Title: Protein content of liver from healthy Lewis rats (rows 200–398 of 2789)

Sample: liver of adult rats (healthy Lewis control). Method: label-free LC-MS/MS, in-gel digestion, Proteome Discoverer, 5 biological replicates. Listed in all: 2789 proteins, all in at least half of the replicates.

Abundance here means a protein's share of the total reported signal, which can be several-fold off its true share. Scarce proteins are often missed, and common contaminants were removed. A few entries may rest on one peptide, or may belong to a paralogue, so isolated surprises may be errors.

ATP synthase subunit delta, mitochondrial isoform X1 (XP_006240907.1): 0.092%; Flavin-containing monooxygenase 1 (Fmo1) [P36365]: 0.091%; ATP-citrate synthase (Acly) [P16638]: 0.091%; Large ribosomal subunit protein eL14 (Rpl14) [Q63507]: 0.09%; Alpha-actinin-4 (Actn4) [Q9QXQ0]: 0.09%; Glutathione S-transferase omega-1 (Gsto1) [Q9Z339]: 0.089%; Glyoxylate reductase/hydroxypyruvate reductase (NP_001107226.1): 0.089%; Prohibitin-2 (Phb2) [Q5XIH7]: 0.089%; Amine oxidase [flavin-containing] B (Maob) [P19643]: 0.088%; Sulfite oxidase, mitochondrial (Suox) [Q07116]: 0.088%; corticosteroid 11-beta-dehydrogenase isozyme 1 isoform X1 (XP_006250533.1): 0.087%; Short/branched chain specific acyl-CoA dehydrogenase, mitochondrial (Acadsb) [P70584]: 0.086%; aldehyde oxidase 3 isoform X2 (XP_006245066.1): 0.086%; Delta-aminolevulinic acid dehydratase (Alad) [P06214]: 0.086%; Kynurenine/alpha-aminoadipate aminotransferase, mitochondrial (Aadat) [Q64602]: 0.085%; fetuin beta, isoform CRA_a (EDL78062.1): 0.085%; Prelamin-A/C (NP_001002016.2): 0.085%; Adenosine kinase (Adk) [Q64640]: 0.085%.
NADH-ubiquinone oxidoreductase 75 kDa subunit, mitochondrial (Ndufs1) [Q66HF1]: 0.085%; Guanidino acid hydrolase, mitochondrial (Agmat) [Q0D2L3]: 0.084%; spectrin beta chain, non-erythrocytic 1 isoform X1 (XP_008768680.1): 0.083%; glycogen debranching enzyme (NP_001102034.1): 0.083%; Cytochrome c oxidase subunit 5A, mitochondrial (Cox5a) [P11240]: 0.083%; Retinol dehydrogenase 7 (Rdh7) [P55006]: 0.082%; Cytochrome c oxidase subunit NDUFA4 (NP_001121156.1): 0.082%; guanine deaminase (NP_113964.2): 0.081%; NADPH--cytochrome P450 reductase (Por) [P00388]: 0.081%; all-trans-13,14-dihydroretinol saturase, isoform CRA_b (EDL91048.1): 0.081%; Prohibitin 1 (Phb1) [P67779]: 0.08%; Ornithine aminotransferase, mitochondrial (Oat) [P04182]: 0.079%; Adenylate kinase 2, mitochondrial (Ak2) [P29410]: 0.078%; fructose-bisphosphate aldolase A isoform X1 (XP_006230272.1): 0.078%; mitochondrial uncoupling protein 4 isoform X1 (XP_006244672.1): 0.077%; NAD kinase 2, mitochondrial isoform X1 (XP_006232076.1): 0.077%; Staphylococcal nuclease domain-containing protein 1 (Snd1) [Q66X93]: 0.077%; Plectin (Plec) [P30427]: 0.077%.
Glucose-6-phosphate isomerase (Gpi) [Q6P6V0]: 0.076%; Large ribosomal subunit protein uL10 (Rplp0) [P19945]: 0.076%; AFA37856.1: 0.076%; C-1-tetrahydrofolate synthase, cytoplasmic isoform X1 (XP_006240311.1): 0.076%; Succinyl-CoA ligase (NP_001094220.1): 0.076%; 14-3-3 protein zeta/delta (Ywhaz) [P63102]: 0.075%; EDM02851.1: 0.075%; ankyrin repeat and SOCS box protein 6 isoform X1 (XP_008759863.1): 0.074%; Calnexin (Canx) [P35565]: 0.074%; Heat shock protein HSP 90-alpha (Hsp90aa1) [P82995]: 0.072%; succinate-CoA ligase, GDP-forming, alpha subunit, isoform CRA_b (EDL91059.1): 0.071%; Methylcrotonoyl-CoA carboxylase beta chain, mitochondrial (Mccc2) [Q5XIT9]: 0.07%; Thioredoxin (Txn) [P11232]: 0.07%; Glutathione S-transferase, theta 3 (NP_001131115.1): 0.07%; Band 3 anion transport protein (Slc4a1) [P23562]: 0.07%; ras GTPase-activating-like protein IQGAP2 isoform X1 (XP_002729048.2): 0.07%; mannose-1-phosphate guanyltransferase beta isoform X1 (XP_006243873.1): 0.069%; 6-phosphogluconate dehydrogenase, decarboxylating (Pgd) [P85968]: 0.068%.
quinoid dihydropteridine reductase, isoform CRA_a (EDL99930.1): 0.068%; ATP synthase, H+ transporting, mitochondrial F1 complex, O subunit, isoform CRA_c (EDM10744.1): 0.067%; NADH dehydrogenase (ubiquinone) Fe-S protein 3 (predicted), isoform CRA_b (EDL79488.1): 0.067%; Acyl-CoA dehydrogenase family member 11 (Acad11) [B3DMA2]: 0.067%; Aldo-keto reductase family 1 member A1 (Akr1a1) [P51635]: 0.066%; 1,4-alpha-glucan-branching enzyme (NP_001093972.1): 0.066%; Cytochrome c oxidase subunit 4 isoform 1, mitochondrial (Cox4i1) [P10888]: 0.066%; Phosphoglycerate mutase 1 (Pgam1) [P25113]: 0.065%; High mobility group protein B1 (Hmgb1) [P63159]: 0.065%; NAD(P) transhydrogenase, mitochondrial (NP_001013175.1): 0.065%; UDP-glucuronosyltransferase 2B1 (Ugt2b1) [P09875]: 0.064%; Glutathione S-transferase alpha-1 (Gsta1) [P00502]: 0.063%; Ubiquitin-like modifier-activating enzyme 1 (Uba1) [Q5U300]: 0.063%; Flavin-containing monooxygenase 3 (Fmo3) [Q9EQ76]: 0.063%; Dolichyl-diphosphooligosaccharide--protein glycosyltransferase subunit 2 (Rpn2) [P25235]: 0.063%; Medium-chain acyl-CoA ligase ACSF2, mitochondrial (Acsf2) [Q499N5]: 0.062%; Ubiquitin-ribosomal protein eS31 fusion protein (Rps27a) [P62982]: 0.062%; Histidine ammonia-lyase (Hal) [P21213]: 0.062%.
NADH-cytochrome b5 reductase 3 (Cyb5r3) [P20070]: 0.061%; Rho GDP-dissociation inhibitor 1 (Arhgdia) [Q5XI73]: 0.061%; vinculin (predicted), isoform CRA_a (EDL86257.1): 0.061%; serine hydroxymethyl transferase 2 (mitochondrial) (EDM16462.1): 0.059%; NADH dehydrogenase [ubiquinone] flavoprotein 1, mitochondrial (NP_001006973.1): 0.059%; Elongation factor 1-gamma (Eef1g) [Q68FR6]: 0.059%; heterogeneous nuclear ribonucleoprotein K isoform X3 (XP_006253617.1): 0.059%; Hemoglobin alpHa, adult cHain 1 (NP_001013875.1): 0.058%; T-complex protein 1 subunit delta (Cct4) [Q7TPB1]: 0.058%; Alanine aminotransferase 1 (Gpt) [P25409]: 0.058%; Dihydropyrimidinase-related protein 3 (Dpysl3) [Q62952]: 0.057%; isocitrate dehydrogenase (XP_006229613.1): 0.057%; Glycine N-acyltransferase (Glyat) [Q5PQT3]: 0.057%; 3-hydroxyanthranilate 3,4-dioxygenase (Haao) [P46953]: 0.057%; UDP-glucuronosyltransferase 1A1 (Ugt1a1) [Q64550]: 0.057%; inter-alpha-trypsin inhibitor heavy chain H3 isoform X1 (XP_006252711.1): 0.057%; Round spermatid basic protein 1-like protein (NP_001129344.1): 0.056%; 17beta-hydroxysteroid dehydrogenase (BAE75957.1): 0.056%.
Uncharacterized protein C2orf81 homolog (Q6AXP4): 0.056%; Igh-6 protein (AAH92586.1): 0.056%; Apoptosis-inducing factor 1, mitochondrial (Aifm1) [Q9JM53]: 0.056%; Succinyl-CoA ligase (NP_001101857.2): 0.056%; Glutathione S-transferase alpha-4 (Gsta4) [P14942]: 0.055%; Ketohexokinase (Khk) [Q02974]: 0.055%; Hypoxia up-regulated protein 1 precursor (NP_001029200.1): 0.055%; Mitochondrial carnitine/acylcarnitine carrier protein (Slc25a20) [P97521]: 0.055%; F-box only protein 2 isoform X1 (XP_017449155.1): 0.055%; Dihydrolipoyllysine-residue acetyltransferase component of pyruvate dehydrogenase complex, mitochondrial (Dlat) [P08461]: 0.055%; Neurofilament light polypeptide (Nefl) [P19527]: 0.055%; 3-hydroxyisobutyrate dehydrogenase, mitochondrial (Hibadh) [P29266]: 0.054%; histone 1, H2bn (predicted) (EDL84564.1): 0.054%; bifunctional glutamate/proline--tRNA ligase isoform X1 (XP_006250487.1): 0.053%; estradiol 17-beta-dehydrogenase 8 isoform X2 (XP_006256027.1): 0.053%; Kynureninase (Kynu) [P70712]: 0.053%; Sodium/potassium-transporting ATPase subunit alpha-1 (Atp1a1) [P06685]: 0.052%; rCG40478, isoform CRA_j (EDM18400.1): 0.052%.
Serum paraoxonase/arylesterase 1 (Pon1) [P55159]: 0.052%; mitochondrial carrier homolog 2 isoform 1x (NP_001304259.1): 0.052%; 14-3-3 protein beta/alpha (Ywhab) [P35213]: 0.052%; Aminoacylase-1A (Acy1a) [Q6AYS7]: 0.051%; Acyl-coenzyme A synthetase ACSM5, mitochondrial (Acsm5) [Q6AYT9]: 0.051%; histone H1.3 (XP_001072089.1): 0.051%; neutral alpha-glucosidase AB isoform X1 (XP_006231038.1): 0.051%; pyridine nucleotide-disulfide oxidoreductase domain-containing protein 2 isoform X1 (XP_008758646.1): 0.051%; Profilin-1 (Pfn1) [P62963]: 0.05%; Cytoplasmic dynein 1 heavy chain 1 (Dync1h1) [P38650]: 0.049%; Fatty-acid amide hydrolase 1 (Faah) [P97612]: 0.049%; Transaldolase (Taldo1) [Q9EQS0]: 0.049%; Cytochrome P450 2D1 (Cyp2d1) [P10633]: 0.049%; T-complex protein 1 subunit gamma (Cct3) [Q6P502]: 0.048%; vimentin, isoform CRA_b (EDL78721.1): 0.048%; Protein NipSnap homolog 1 (NP_001094200.1): 0.047%; Mitochondrial dicarboxylate carrier (Slc25a10) [O89035]: 0.047%; Murinoglobulin-1 (Mug1) [Q03626]: 0.047%.
Sulfotransferase 1C1 (Sult1c1) [P50237]: 0.047%; 3-ketoacyl-CoA thiolase A, peroxisomal (Acaa1a) [P21775]: 0.046%; Farnesyl pyrophosphate synthase (Fdps) [P05369]: 0.046%; rCG54248, isoform CRA_c (EDM07491.1): 0.046%; Retinol dehydrogenase 16 (Rdh16) [P50170]: 0.046%; Glutathione S-transferase alpha-2 (Gsta2) [P04903]: 0.046%; ATP synthase F(0) complex subunit g, mitochondrial (Atp5mg) [Q6PDU7]: 0.046%; Alpha-methylacyl-CoA racemase (Amacr) [P70473]: 0.046%; Parkinson disease protein 7 homolog (Park7) [O88767]: 0.045%; UDP-glucose dehydrogenase, isoform CRA_a (EDL90061.1): 0.045%; Acyl-CoA synthetase long-chain family member 5 (AAH72497.1): 0.045%; Glycerol-3-phosphate dehydrogenase, mitochondrial (Gpd2) [P35571]: 0.045%; valacyclovir hydrolase precursor (NP_001032283.1): 0.045%; 2-oxoglutarate dehydrogenase, mitochondrial isoform X2 (XP_017460318.1): 0.045%; 3-mercaptopyruvate sulfurtransferase (Mpst) [P97532]: 0.045%; Hypoxanthine-guanine phosphoribosyltransferase (Hprt1) [P27605]: 0.045%; Cytochrome c oxidase subunit 6B1 (NP_001138745.1): 0.045%; Cysteine sulfinic acid decarboxylase (Csad) [Q64611]: 0.045%.
Peptidyl-prolyl cis-trans isomerase B (Ppib) [P24368]: 0.044%; antithrombin-III precursor (NP_001012027.1): 0.044%; Succinate-semialdehyde dehydrogenase, mitochondrial (Aldh5a1) [P51650]: 0.044%; Carboxypeptidase Q (Cpq) [Q6IRK9]: 0.044%; high density lipoprotein binding protein, isoform CRA_a (EDL91929.1): 0.044%; fibronectin isoform X3 (XP_006245214.1): 0.044%; Delta(3,5)-Delta(2,4)-dienoyl-CoA isomerase, mitochondrial (Ech1) [Q62651]: 0.044%; Small ribosomal subunit protein uS5 (Rps2) [P27952]: 0.044%; Protein transport protein Sec61 subunit alpha isoform 1 (Sec61a1) [P61621]: 0.044%; rCG36968, isoform CRA_b (EDM02587.1): 0.043%; rCG55135, isoform CRA_a (EDL98751.1): 0.043%; radixin (AAR91693.1): 0.043%; Aflatoxin B1 aldehyde reductase member 2 (Akr7a2) [Q8CG45]: 0.043%; Sodium- and chloride-dependent GABA transporter 3 (Slc6a11) [P31647]: 0.043%; Serum amyloid P-component (EDL94729.1): 0.043%; Long-chain fatty acid transport protein 2 (Slc27a2) [P97524]: 0.043%; beta-2-glycoprotein 1 precursor (NP_001009626.1): 0.043%; cathepsin D precursor (NP_599161.2): 0.042%.
Basigin (Bsg) [P26453]: 0.042%; fumarylacetoacetate hydrolase domain-containing protein 2 isoform X1 (XP_006235022.1): 0.042%; Short-chain specific acyl-CoA dehydrogenase, mitochondrial (Acads) [P15651]: 0.042%; Etoposide-induced protein 2.4 homolog (Ei24) [Q4KM77]: 0.041%, detected in 4 of 5; 26S proteasome non-ATPase regulatory subunit 2 (Psmd2) [Q4FZT9]: 0.041%; Cytochrome P450 2A2 (Cyp2a2) [P15149]: 0.041%; Proteasome subunit alpha type-7 (NP_001008218.1): 0.041%; similar to transthyretin (4L369) (predicted), isoform CRA_f (EDM11936.1): 0.04%; spectrin alpha chain, erythrocytic 1 (NP_001011908.2): 0.04%; CDGSH iron-sulfur domain-containing protein 2 (NP_001178537.1): 0.04%; rCG27551, isoform CRA_a (EDL95181.1): 0.04%; Lipoamide acyltransferase component of branched-chain alpha-keto acid dehydrogenase complex, mitochondrial (NP_445764.1): 0.039%; Stress-induced-phosphoprotein 1 (Stip1) [O35814]: 0.039%; Cytochrome P450 2D3 (Cyp2d3) [P12938]: 0.039%; FGGY carbohydrate kinase domain-containing protein (NP_001013954.2): 0.039%; NADH dehydrogenase [ubiquinone] iron-sulfur protein 2, mitochondrial (Ndufs2) [Q641Y2]: 0.039%; Adenylate kinase 4, mitochondrial (Ak4) [Q9WUS0]: 0.039%; Cystathionine beta-synthase (Cbs) [P32232]: 0.039%.
succinate dehydrogenase complex, subunit B, iron sulfur (Ip) (predicted), isoform CRA_c (EDL80953.1): 0.038%; Large ribosomal subunit protein P2 (Rplp2) [P02401]: 0.038%; Synaptic vesicle membrane protein VAT-1 homolog (Vat1) [Q3MIE4]: 0.038%; Microtubule-associated protein 1B (Map1b) [P15205]: 0.038%; Phenazine biosynthesis-like domain-containing protein (Pbld) [Q68G31]: 0.038%; Hydroxymethylglutaryl-CoA lyase, mitochondrial (Hmgcl) [P97519]: 0.037%; Sulfotransferase 1B1 (Sult1b1) [P52847]: 0.037%; peroxiredoxin 4, isoform CRA_a (EDL96102.1): 0.037%; Ppa1 protein, partial (AAH99794.1): 0.037%; moesin, isoform CRA_a (EDL95973.1): 0.037%; acyl-coenzyme A thioesterase 2, mitochondrial isoform X1 (XP_006240382.1): 0.037%; 60S ribosomal protein L18 isoform X1 (XP_006229223.1): 0.037%; Glucokinase regulatory protein (Gckr) [Q07071]: 0.037%; rCG56957, partial (EDL89822.1): 0.037%; Carboxymethylenebutenolidase homolog (Cmbl) [Q7TP52]: 0.037%; Proteasome activator complex subunit 1 (NP_058960.2): 0.036%; Alanine--tRNA ligase, cytoplasmic (Aars1) [P50475]: 0.036%; 2-oxoadipate dehydrogenase complex component E1 (Dhtkd1) [Q4KLP0]: 0.036%.
Angiotensinogen (Agt) [P01015]: 0.036%.